Title: Protein abundance in p53-deficient mouse embryonic fibroblasts carrying a temperature-sensitive TRF2 (control shRNA) (1 to 550 of 3854)

These mouse embryonic fibroblasts lack endogenous Trf2 and p53 and carry a temperature-sensitive TRF2 allele. They are kept at 32 °C, where TRF2 remains functional. The cells were transduced with a non-targeting control shRNA and profiled as whole-cell lysates. They serve as the reference condition in a study of the ubiquitin-conjugating enzyme UBE2D3.

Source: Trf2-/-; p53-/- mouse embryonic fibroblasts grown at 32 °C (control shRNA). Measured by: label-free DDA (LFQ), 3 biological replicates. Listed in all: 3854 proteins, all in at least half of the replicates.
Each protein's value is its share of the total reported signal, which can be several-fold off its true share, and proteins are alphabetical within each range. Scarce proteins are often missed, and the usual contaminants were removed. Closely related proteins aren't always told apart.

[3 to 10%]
gene name	description
H2bc4/H2bc9/H2bc7/…	Histone H2B type 1-C/E/G

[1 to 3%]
gene	name
Actb/Actg1	Actin, cytoplasmic 1
Eef1a1/Eef1a2	Elongation factor 1-alpha 1
Gapdh	Glyceraldehyde-3-phosphate dehydrogenase
H2ax	Histone H2AX
H4c1	Histone H4
Hist1h2af/H2ac15/H2ac25/…	Histone H2A type 1-F
Vim	Vimentin

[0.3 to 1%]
gene	description
Actc1/Acta1	Actin, alpha cardiac muscle 1
Ahsa1	Activator of 90 kDa heat shock protein ATPase homolog 1
Anxa5	Annexin A5
Cfl1	Cofilin-1
Cse1l	Exportin-2
Eef2	Elongation factor 2
Eif5a/Eif5a2	Eukaryotic translation initiation factor 5A-1
Eno1	Alpha-enolase
H1-2	Histone H1.2
H3c1/H3c2	Histone H3.1
Hmga2	High mobility group protein HMGI-C
Hnrnpa2b1	Heterogeneous nuclear ribonucleoproteins A2/B1
Hnrnpk	Heterogeneous nuclear ribonucleoprotein K
Hsp90ab1	Heat shock protein HSP 90-beta
Hspa5	Endoplasmic reticulum chaperone BiP
Hspa8	Heat shock cognate 71 kDa protein
Hspd1	60 kDa heat shock protein, mitochondrial
Lgals1	Galectin-1
Myh9	Myosin-9
Nme2	Nucleoside diphosphate kinase B
Npm1	Nucleophosmin
Pfn1	Profilin-1
Pkm	Pyruvate kinase PKM
Ptma	Prothymosin alpha
S100a4	Protein S100-A4
Slc25a4	ADP/ATP translocase 1
Tuba1c	Tubulin alpha-1C chain
Tubb5	Tubulin beta-5 chain
Ubc/Ubb/Rps27a/…	Polyubiquitin-C
Ywhae	14-3-3 protein epsilon

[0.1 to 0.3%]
gene name	name
Actbl2	Beta-actin-like protein 2
Ahcy	Adenosylhomocysteinase
Aldoa	Fructose-bisphosphate aldolase A
Anxa1	Annexin A1
Anxa2	Annexin A2
Anxa3	Annexin A3
Arhgdia	Rho GDP-dissociation inhibitor 1
Atad2	ATPase family AAA domain-containing protein 2
Atp5f1a	ATP synthase F(1) complex subunit alpha, mitochondrial
Atp5f1b	ATP synthase F(1) complex catalytic subunit beta, mitochondrial
Calr	Calreticulin
Cap1	Adenylyl cyclase-associated protein 1
Ccdc93	Coiled-coil domain-containing protein 93
Cct2	T-complex protein 1 subunit beta
Cct4	T-complex protein 1 subunit delta
Cct6a	T-complex protein 1 subunit zeta
Cct8	T-complex protein 1 subunit theta
Cd63	CD63 antigen
Cltc	Clathrin heavy chain 1
Crnkl1	Crooked neck-like protein 1
Ddhd2	Triacylglycerol hydrolase DDHD2
Dop1b	Protein DOP1B
Dst	Dystonin
Eef1b	Elongation factor 1-beta
Eef1d	Elongation factor 1-delta
Eef1g	Elongation factor 1-gamma
Eif3c	Eukaryotic translation initiation factor 3 subunit C
Eif4a1	Eukaryotic initiation factor 4A-I
Fasn	Fatty acid synthase
Flna	Filamin-A
Gdi2	Rab GDP dissociation inhibitor beta
Got2	Aspartate aminotransferase, mitochondrial
Gsn	Gelsolin
Gsto1	Glutathione S-transferase omega-1
H1-3	Histone H1.3
H1-4	Histone H1.4
H1-5	Histone H1.5
H2az2/H2az1	Histone H2A.V
Hint1	Adenosine 5'-monophosphoramidase HINT1
Hmga1	High mobility group protein HMG-I/HMG-Y
Hmgb1	High mobility group protein B1
Hnrnpa1	Heterogeneous nuclear ribonucleoprotein A1
Hnrnpa3	Heterogeneous nuclear ribonucleoprotein A3
Hnrnpab	Heterogeneous nuclear ribonucleoprotein A/B
Hnrnpd	Heterogeneous nuclear ribonucleoprotein D0
Hnrnph1	Heterogeneous nuclear ribonucleoprotein H
Hnrnpu	Heterogeneous nuclear ribonucleoprotein U
Hsp90aa1	Heat shock protein HSP 90-alpha
Hsp90b1	Endoplasmin
Hspa9	Stress-70 protein, mitochondrial
Ldha	L-lactate dehydrogenase A chain
Lmna	Prelamin-A/C
Lrrc59	Leucine-rich repeat-containing protein 59
Map4	Microtubule-associated protein 4
Marcks	Myristoylated alanine-rich C-kinase substrate
Mdh2	Malate dehydrogenase, mitochondrial
Mif	Macrophage migration inhibitory factor
Msn	Moesin
Mybbp1a	Myb-binding protein 1A
Myl12b/Myl9	Myosin regulatory light chain 12B
Myl6	Myosin light polypeptide 6
Ncl	Nucleolin
Nme1	Nucleoside diphosphate kinase A
Nup85	Nuclear pore complex protein Nup85
P4hb	Protein disulfide-isomerase
Pdia3	Protein disulfide-isomerase A3
Pds5a	Sister chromatid cohesion protein PDS5 homolog A
Pebp1	Phosphatidylethanolamine-binding protein 1
Pgam1	Phosphoglycerate mutase 1
Pgk1	Phosphoglycerate kinase 1
Phgdh	D-3-phosphoglycerate dehydrogenase
Pik3c3	Phosphatidylinositol 3-kinase catalytic subunit type 3
Ppia	Peptidyl-prolyl cis-trans isomerase A
Prdx1	Peroxiredoxin-1
Prdx4	Peroxiredoxin-4
Prdx6	Peroxiredoxin-6
Ptbp1	Polypyrimidine tract-binding protein 1
Rack1	Small ribosomal subunit protein RACK1
Ran	GTP-binding nuclear protein Ran
Rbm25	RNA-binding protein 25
Rbm3	RNA-binding protein 3
Rpl10a	Large ribosomal subunit protein uL1
Rpl11	Large ribosomal subunit protein uL5
Rpl13	Large ribosomal subunit protein eL13
Rpl14	Large ribosomal subunit protein eL14
Rpl15	Large ribosomal subunit protein eL15
Rpl17	Large ribosomal subunit protein uL22
Rpl18	Large ribosomal subunit protein eL18
Rpl19	Large ribosomal subunit protein eL19
Rpl21	Large ribosomal subunit protein eL21
Rpl22	Large ribosomal subunit protein eL22
Rpl23a	Large ribosomal subunit protein uL23
Rpl24	Large ribosomal subunit protein eL24
Rpl27	Large ribosomal subunit protein eL27
Rpl27a	Large ribosomal subunit protein uL15
Rpl28	Large ribosomal subunit protein eL28
Rpl3	Large ribosomal subunit protein uL3
Rpl30	Large ribosomal subunit protein eL30
Rpl31	Large ribosomal subunit protein eL31
Rpl32	Large ribosomal subunit protein eL32
Rpl34	Large ribosomal subunit protein eL34
Rpl35	Large ribosomal subunit protein uL29
Rpl35a	Large ribosomal subunit protein eL33
Rpl4	Large ribosomal subunit protein uL4
Rpl5	Large ribosomal subunit protein uL18
Rpl6	Large ribosomal subunit protein eL6
Rpl7	Large ribosomal subunit protein uL30
Rpl7a	Large ribosomal subunit protein eL8
Rpl8	Large ribosomal subunit protein uL2
Rplp0	Large ribosomal subunit protein uL10
Rps10	Small ribosomal subunit protein eS10
Rps12	Small ribosomal subunit protein eS12
Rps13	Small ribosomal subunit protein uS15
Rps14	Small ribosomal subunit protein uS11
Rps15a	Small ribosomal subunit protein uS8
Rps16	Small ribosomal subunit protein uS9
Rps18	Small ribosomal subunit protein uS13
Rps19	Small ribosomal subunit protein eS19
Rps2	Small ribosomal subunit protein uS5
Rps20	Small ribosomal subunit protein uS10
Rps26	Small ribosomal subunit protein eS26
Rps28	Small ribosomal subunit protein eS28
Rps3	Small ribosomal subunit protein uS3
Rps3a	Small ribosomal subunit protein eS1
Rps4x	Small ribosomal subunit protein eS4
Rps5	Small ribosomal subunit protein uS7
Rps6	Small ribosomal subunit protein eS6
Rps7	Small ribosomal subunit protein eS7
Rps8	Small ribosomal subunit protein eS8
Rps9	Small ribosomal subunit protein uS4
Rpsa	Small ribosomal subunit protein uS2
S100a10	Protein S100-A10
S100a11	Protein S100-A11
S100a6	Protein S100-A6
Serbp1	SERPINE1 mRNA-binding protein 1
Set	Protein SET
Shmt2	Serine hydroxymethyltransferase, mitochondrial
Slc25a3	Solute carrier family 25 member 3
Snrpd1	Small nuclear ribonucleoprotein Sm D1
Sod1	Superoxide dismutase [Cu-Zn]
Sumo2	Small ubiquitin-related modifier 2
Tkt	Transketolase
Tomm20	Mitochondrial import receptor subunit TOM20 homolog
Tpi1	Triosephosphate isomerase
Tpm1	Tropomyosin alpha-1 chain
Tpm3	Tropomyosin alpha-3 chain
Tpm4	Tropomyosin alpha-4 chain
Tpt1	Translationally-controlled tumor protein
Tubb2b	Tubulin beta-2B chain
Txn	Thioredoxin
Ube2l3	Ubiquitin-conjugating enzyme E2 L3
Vcp	Transitional endoplasmic reticulum ATPase
Ybx1	Y-box-binding protein 1
Ywhab	14-3-3 protein beta/alpha
Ywhag	14-3-3 protein gamma
Ywhaz	14-3-3 protein zeta/delta

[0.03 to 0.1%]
gene	protein name
Aars1	Alanine--tRNA ligase, cytoplasmic
Abce1	ATP-binding cassette sub-family E member 1
Abracl	Costars family protein ABRACL
Acat1	Acetyl-CoA acetyltransferase, mitochondrial
Acly	ATP-citrate synthase
Aco2	Aconitate hydratase, mitochondrial
Actn1	Alpha-actinin-1
Actn4	Alpha-actinin-4
Adss2	Adenylosuccinate synthetase isozyme 2
Afg2a	ATPase family gene 2 protein homolog A
Aifm1	Apoptosis-inducing factor 1, mitochondrial
Aimp1	Aminoacyl tRNA synthase complex-interacting multifunctional protein 1
Akr1a1	Aldo-keto reductase family 1 member A1
Akr1b1	Aldo-keto reductase family 1 member B1
Akr1b8	Aldose reductase-related protein 2
Aldh2	Aldehyde dehydrogenase, mitochondrial
Alyref	THO complex subunit 4
Anp32a/Anp32c	Acidic leucine-rich nuclear phosphoprotein 32 family member A
Anp32b	Acidic leucine-rich nuclear phosphoprotein 32 family member B
Anxa4	Annexin A4
Anxa6	Annexin A6
Apex1	DNA repair nuclease/redox regulator APEX1
Aprt	Adenine phosphoribosyltransferase
Arf3/Arf1/Arf2	ADP-ribosylation factor 3
Arf4	ADP-ribosylation factor 4
Arf5	ADP-ribosylation factor 5
Arpc1b	Actin-related protein 2/3 complex subunit 1B
Arpp19	cAMP-regulated phosphoprotein 19
Atp5f1c	ATP synthase F(1) complex subunit gamma, mitochondrial
Atp5f1d	ATP synthase F(1) complex subunit delta, mitochondrial
Atp5pb	ATP synthase peripheral stalk subunit b, mitochondrial
Atp5po	ATP synthase peripheral stalk subunit OSCP, mitochondrial
Atxn10	Ataxin-10
Basp1	Brain acid soluble protein 1
Bcap31	B-cell receptor-associated protein 31
Bsg	Basigin
Btf3	Transcription factor BTF3
Bud23	18S rRNA (guanine-N(7))-methyltransferase
Bzw1	eIF5-mimic protein 2
C1qbp	Complement component 1 Q subcomponent-binding protein, mitochondrial
Cad	Multifunctional protein CAD
Calm3/Calm2/Calm1/…	Calmodulin-3
Calu	Calumenin
Cand1	Cullin-associated NEDD8-dissociated protein 1
Canx	Calnexin
Caprin1	Caprin-1
Capzb	F-actin-capping protein subunit beta
Cast	Calpastatin
Cbx3	Chromobox protein homolog 3
Cct3	T-complex protein 1 subunit gamma
Cct5	T-complex protein 1 subunit epsilon
Cct7	T-complex protein 1 subunit eta
Cd44	CD44 antigen
Cdc37	Hsp90 co-chaperone Cdc37
Cdc42	Cell division control protein 42 homolog
Cdk1	Cyclin-dependent kinase 1
Cdkn2a	Tumor suppressor ARF
Cdv3	Protein CDV3
Ckap4	Cytoskeleton-associated protein 4
Clic1	Chloride intracellular channel protein 1
Clta	Clathrin light chain A
Cnn2	Calponin-2
Cnn3	Calponin-3
Colgalt1	Procollagen galactosyltransferase 1
Coro1c	Coronin-1C
Cs	Citrate synthase, mitochondrial
Cstb	Cystatin-B
Ctnna1	Catenin alpha-1
Ctps1	CTP synthase 1
Ctsb	Cathepsin B
Cttn	Src substrate cortactin
Cul5	Cullin-5
Cyb5b	Cytochrome b5 type B
Cyb5r3	NADH-cytochrome b5 reductase 3
Cycs	Cytochrome c, somatic
Cyrib	CYFIP-related Rac1 interactor B
Dars1	Aspartate--tRNA ligase, cytoplasmic
Ddb1	DNA damage-binding protein 1
Ddx1	ATP-dependent RNA helicase DDX1
Ddx21	Nucleolar RNA helicase 2
Ddx39b	Spliceosome RNA helicase Ddx39b
Ddx3x/D1Pas1	ATP-dependent RNA helicase DDX3X
Ddx5	Probable ATP-dependent RNA helicase DDX5
Dhx15	ATP-dependent RNA helicase DHX15
Dhx9	ATP-dependent RNA helicase A
Dnaja2	DnaJ homolog subfamily A member 2
Dnttip2	Deoxynucleotidyltransferase terminal-interacting protein 2
Dpysl2	Dihydropyrimidinase-related protein 2
Dstn	Destrin
Dync1h1	Cytoplasmic dynein 1 heavy chain 1
Ech1	Delta(3,5)-Delta(2,4)-dienoyl-CoA isomerase, mitochondrial
Eif1ax/Eif1a	Eukaryotic translation initiation factor 1A, X-chromosomal
Eif2s1	Eukaryotic translation initiation factor 2 subunit 1
Eif2s2	Eukaryotic translation initiation factor 2 subunit 2
Eif2s3x/Eif2s3y	Eukaryotic translation initiation factor 2 subunit 3, X-linked
Eif3a	Eukaryotic translation initiation factor 3 subunit A
Eif3b	Eukaryotic translation initiation factor 3 subunit B
Eif3d	Eukaryotic translation initiation factor 3 subunit D
Eif3e	Eukaryotic translation initiation factor 3 subunit E
Eif3f	Eukaryotic translation initiation factor 3 subunit F
Eif3g	Eukaryotic translation initiation factor 3 subunit G
Eif4a3	Eukaryotic initiation factor 4A-III
Eif4b	Eukaryotic translation initiation factor 4B
Eif4g1	Eukaryotic translation initiation factor 4 gamma 1
Eif4h	Eukaryotic translation initiation factor 4H
Eif5b	Eukaryotic translation initiation factor 5B
Eif6	Eukaryotic translation initiation factor 6
Elavl1	ELAV-like protein 1
Elovl1	Very long chain fatty acid elongase 1
Eprs1	Bifunctional glutamate/proline--tRNA ligase
Esd	S-formylglutathione hydrolase
Ezr	Ezrin
Fabp5	Fatty acid-binding protein 5
Fbl	rRNA 2'-O-methyltransferase fibrillarin
Fkbp10	Peptidyl-prolyl cis-trans isomerase FKBP10
Fkbp1a	Peptidyl-prolyl cis-trans isomerase FKBP1A
Fkbp4	Peptidyl-prolyl cis-trans isomerase FKBP4
Flii	Protein flightless-1 homolog
Flnb	Filamin-B
Flnc	Filamin-C
Fscn1	Fascin
Fth1	Ferritin heavy chain
Fus	RNA-binding protein FUS
G3bp1	Ras GTPase-activating protein-binding protein 1
G6pdx	Glucose-6-phosphate 1-dehydrogenase X
Gars1	Glycine--tRNA ligase
Gatad2a	Transcriptional repressor p66 alpha
Gcn1	Stalled ribosome sensor GCN1
Glud1	Glutamate dehydrogenase 1, mitochondrial
Gmps	GMP synthase [glutamine-hydrolyzing]
Gnas	Guanine nucleotide-binding protein G(s) subunit alpha isoforms short
Gnb2/Gnb4	Guanine nucleotide-binding protein G(I)/G(S)/G(T) subunit beta-2
Got1	Aspartate aminotransferase, cytoplasmic
Gpi	Glucose-6-phosphate isomerase
Gripap1	GRIP1-associated protein 1
Gstp1/Gstp2	Glutathione S-transferase P 1
H1-0	Histone H1.0
H1-1	Histone H1.1
Hars1	Histidine--tRNA ligase, cytoplasmic
Hdgf	Hepatoma-derived growth factor
Hmgb2	High mobility group protein B2
Hnrnpa0	Heterogeneous nuclear ribonucleoprotein A0
Hnrnpc	Heterogeneous nuclear ribonucleoproteins C1/C2
Hnrnpf	Heterogeneous nuclear ribonucleoprotein F
Hnrnpl	Heterogeneous nuclear ribonucleoprotein L
Hnrnpm	Heterogeneous nuclear ribonucleoprotein M
Hprt1	Hypoxanthine-guanine phosphoribosyltransferase
Hsd17b10	3-hydroxyacyl-CoA dehydrogenase type-2
Hspa4	Heat shock 70 kDa protein 4
Hspe1	10 kDa heat shock protein, mitochondrial
Hypk	Huntingtin-interacting protein K
Idh1	Isocitrate dehydrogenase [NADP] cytoplasmic
Idh2	Isocitrate dehydrogenase [NADP], mitochondrial
Idh3a	Isocitrate dehydrogenase [NAD] subunit alpha, mitochondrial
Idh3g	Isocitrate dehydrogenase [NAD] subunit gamma 1, mitochondrial
Impdh2	Inosine-5'-monophosphate dehydrogenase 2
Ipo5	Importin-5
Iqgap1	Ras GTPase-activating-like protein IQGAP1
Kars1	Lysine--tRNA ligase
Khdrbs1	KH domain-containing, RNA-binding, signal transduction-associated protein 1
Khsrp	Far upstream element-binding protein 2
Kpna2	Importin subunit alpha-1
Kpnb1	Importin subunit beta-1
Lamp1	Lysosome-associated membrane glycoprotein 1
Lamp2	Lysosome-associated membrane glycoprotein 2
Lgals3	Galectin-3
Lypla1	Acyl-protein thioesterase 1
Maoa	Amine oxidase [flavin-containing] A
Mapre1	Microtubule-associated protein RP/EB family member 1
Mars1	Methionine--tRNA ligase, cytoplasmic
Mat2a	S-adenosylmethionine synthase isoform type-2
Matr3	Matrin-3
Mdh1	Malate dehydrogenase, cytoplasmic
Mtap	S-methyl-5'-thioadenosine phosphorylase
Myh10	Myosin-10
Myh14	Myosin-14
Myo1c	Unconventional myosin-Ic
Myof	Myoferlin
Naca	Nascent polypeptide-associated complex subunit alpha, muscle-specific form
Nap1l1	Nucleosome assembly protein 1-like 1
Nars1	Asparagine--tRNA ligase, cytoplasmic
Nasp	Nuclear autoantigenic sperm protein
Ncbp1	Nuclear cap-binding protein subunit 1
Nedd4	E3 ubiquitin-protein ligase NEDD4
Nmt1	Glycylpeptide N-tetradecanoyltransferase 1
Nono	Non-POU domain-containing octamer-binding protein
Nop56	Nucleolar protein 56
Nop58	Nucleolar protein 58
Nudc	Nuclear migration protein nudC
Oat	Ornithine aminotransferase, mitochondrial
Ola1	Obg-like ATPase 1
Otub1	Ubiquitin thioesterase OTUB1
P4ha1	Prolyl 4-hydroxylase subunit alpha-1
Pa2g4	Proliferation-associated protein 2G4
Pabpc1	Polyadenylate-binding protein 1
Paics	Bifunctional phosphoribosylaminoimidazole carboxylase/phosphoribosylaminoimidazole succinocarboxamide synthetase
Pcbp1	Poly(rC)-binding protein 1
Pcbp2	Poly(rC)-binding protein 2
Pcna	Proliferating cell nuclear antigen
Pdcd6ip	Programmed cell death 6-interacting protein
Pdgfrb	Platelet-derived growth factor receptor beta
Pdia6	Protein disulfide-isomerase A6
Pgd	6-phosphogluconate dehydrogenase, decarboxylating
Phb1	Prohibitin 1
Phb2	Prohibitin-2
Plec	Plectin
Pls3	Plastin-3
Pmpca	Mitochondrial-processing peptidase subunit alpha
Ppa1	Inorganic pyrophosphatase
Ppil1	Peptidyl-prolyl cis-trans isomerase-like 1
Ppp1ca	Serine/threonine-protein phosphatase PP1-alpha catalytic subunit
Ppp2cb	Serine/threonine-protein phosphatase 2A catalytic subunit beta isoform
Ppp2r1a	Serine/threonine-protein phosphatase 2A 65 kDa regulatory subunit A alpha isoform
Prdx2	Peroxiredoxin-2
Prdx5	Peroxiredoxin-5, mitochondrial
Prep	Prolyl endopeptidase
Prpf19	Pre-mRNA-processing factor 19
Prpf6	Pre-mRNA-processing factor 6
Prpf8	Pre-mRNA-processing-splicing factor 8
Psat1	Phosphoserine aminotransferase
Psma1	Proteasome subunit alpha type-1
Psma3	Proteasome subunit alpha type-3
Psma5	Proteasome subunit alpha type-5
Psma6	Proteasome subunit alpha type-6
Psma7	Proteasome subunit alpha type-7
Psmb4	Proteasome subunit beta type-4
Psmb5	Proteasome subunit beta type-5
Psmb6	Proteasome subunit beta type-6
Psmb7	Proteasome subunit beta type-7
Psmc2	26S proteasome regulatory subunit 7
Psmc3	26S proteasome regulatory subunit 6A
Psmc4	26S proteasome regulatory subunit 6B
Psmc5	26S proteasome regulatory subunit 8
Psmc6	26S proteasome regulatory subunit 10B
Psmd11	26S proteasome non-ATPase regulatory subunit 11
Psmd12	26S proteasome non-ATPase regulatory subunit 12
Psmd13	26S proteasome non-ATPase regulatory subunit 13
Psmd2	26S proteasome non-ATPase regulatory subunit 2
Psmd3	26S proteasome non-ATPase regulatory subunit 3
Psmd7	26S proteasome non-ATPase regulatory subunit 7
Ptges3	Prostaglandin E synthase 3
Ptms	Parathymosin
Rab14	Ras-related protein Rab-14
Rab1a	Ras-related protein Rab-1A
Rab2a	Ras-related protein Rab-2A
Rab3ip	Rab-3A-interacting protein
Rab5c	Ras-related protein Rab-5C
Rab6a	Ras-related protein Rab-6A
Rab7a	Ras-related protein Rab-7a
Rac1/Rac2	Ras-related C3 botulinum toxin substrate 1
Rad23b	UV excision repair protein RAD23 homolog B
Raly	RNA-binding protein Raly
Ranbp1	Ran-specific GTPase-activating protein
Rangap1	Ran GTPase-activating protein 1
Rap1b	Ras-related protein Rap-1b
Rars1	Arginine--tRNA ligase, cytoplasmic
Rbbp7	Histone-binding protein RBBP7
Rbm14	RNA-binding protein 14
Rbm8a	RNA-binding protein 8A
Rbmxl1	RNA binding motif protein, X-linked-like-1
Rcc2	Protein RCC2
Rcn2	Reticulocalbin-2
Rhoa	Transforming protein RhoA
Rnh1	Ribonuclease inhibitor
Rpl10/Rpl10l	Large ribosomal subunit protein uL16
Rpl12	Large ribosomal subunit protein uL11
Rpl13a	Large ribosomal subunit protein uL13
Rpl18a	Large ribosomal subunit protein eL20
Rpl23	Large ribosomal subunit protein uL14
Rpl26	Large ribosomal subunit protein uL24
Rpl29	Large ribosomal subunit protein eL29
Rpl36a	Large ribosomal subunit protein eL42
Rpl38	Large ribosomal subunit protein eL38
Rpl9	Large ribosomal subunit protein uL6
Rplp2	Large ribosomal subunit protein P2
Rpn1	Dolichyl-diphosphooligosaccharide--protein glycosyltransferase subunit 1
Rpn2	Dolichyl-diphosphooligosaccharide--protein glycosyltransferase subunit 2
Rps11	Small ribosomal subunit protein uS17
Rps15	Small ribosomal subunit protein uS19
Rps17	Small ribosomal subunit protein eS17
Rps21	Small ribosomal subunit protein eS21
Rps23	Small ribosomal subunit protein uS12
Rps24	Small ribosomal subunit protein eS24
Rps25	Small ribosomal subunit protein eS25
Rps27	Small ribosomal subunit protein eS27
Rrbp1	Ribosome-binding protein 1
Rrp1	Ribosomal RNA processing protein 1 homolog A
Rsl1d1	Ribosomal L1 domain-containing protein 1
Rtn1	Reticulon-1
Rtn4	Reticulon-4
Sar1a	Small COPII coat GTPase SAR1A
Sarnp	SAP domain-containing ribonucleoprotein
Sdha	Succinate dehydrogenase [ubiquinone] flavoprotein subunit, mitochondrial
Sec61b	Protein transport protein Sec61 subunit beta
Septin2	Septin-2
Septin7	Septin-7
Serpinb6	Serpin B6
Serpinh1	Serpin H1
Sfpq	Splicing factor, proline- and glutamine-rich
Sh3bgrl	Adapter Sh3bgrl
Slc25a5	ADP/ATP translocase 2
Smc4	Structural maintenance of chromosomes protein 4
Snd1	Staphylococcal nuclease domain-containing protein 1
Snrnp200	U5 small nuclear ribonucleoprotein 200 kDa helicase
Snrpd2	Small nuclear ribonucleoprotein Sm D2
Snrpd3	Small nuclear ribonucleoprotein Sm D3
Snrpf	Small nuclear ribonucleoprotein F
Snu13	NHP2-like protein 1
Sptan1	Spectrin alpha chain, non-erythrocytic 1
Sptbn1	Spectrin beta chain, non-erythrocytic 1
Srsf1	Serine/arginine-rich splicing factor 1
Srsf2	Serine/arginine-rich splicing factor 2
Srsf3	Serine/arginine-rich splicing factor 3
Srsf6	Serine/arginine-rich splicing factor 6
Srsf7	Serine/arginine-rich splicing factor 7
Ssb	Lupus La protein homolog
St13	Hsc70-interacting protein
Stip1	Stress-induced-phosphoprotein 1
Stmn1	Stathmin
Syncrip	Heterogeneous nuclear ribonucleoprotein Q
Tagln2	Transgelin-2
Taldo1	Transaldolase
Tardbp	TAR DNA-binding protein 43
Tcp1	T-complex protein 1 subunit alpha
Tecr	Very-long-chain enoyl-CoA reductase
Tln1	Talin-1
Tma7	Translation machinery-associated protein 7
Tmpo	Lamina-associated polypeptide 2, isoforms alpha/zeta
Tomm40	Mitochondrial import receptor subunit TOM40 homolog
Trim28	Transcription intermediary factor 1-beta
Tsr1	Pre-rRNA-processing protein TSR1 homolog
Tubb4b/Tubb4a	Tubulin beta-4B chain
Txnl1	Thioredoxin-like protein 1
U2af1	Splicing factor U2AF 35 kDa subunit
Uap1l1	UDP-N-acetylhexosamine pyrophosphorylase-like protein 1
Uba1	Ubiquitin-like modifier-activating enzyme 1
Ube2n	Ubiquitin-conjugating enzyme E2 N
Ube2v2	Ubiquitin-conjugating enzyme E2 variant 2
Ubqln2	Ubiquilin-2
Ubr5	E3 ubiquitin-protein ligase UBR5
Ugdh	UDP-glucose 6-dehydrogenase
Use1	Vesicle transport protein USE1
Usp5	Ubiquitin carboxyl-terminal hydrolase 5
Vars1	Valine--tRNA ligase
Vat1	Synaptic vesicle membrane protein VAT-1 homolog
Vcl	Vinculin
Vdac1	Non-selective voltage-gated ion channel VDAC1
Vdac2	Non-selective voltage-gated ion channel VDAC2
Vdac3	Non-selective voltage-gated ion channel VDAC3
Vil1	Villin-1
Vps35	Vacuolar protein sorting-associated protein 35
Wdr1	WD repeat-containing protein 1
Wwc2	Protein WWC2
Ybx3	Y-box-binding protein 3
Ywhah	14-3-3 protein eta
Ywhaq	14-3-3 protein theta

The most abundant proteins are core histones, cytoplasmic actin, GAPDH, elongation factors, vimentin and chaperones, as expected for proliferating fibroblasts. Hmga2, a chromatin protein typical of embryonic and immortalized cells, and the fibroblast marker S100a4 also rank high.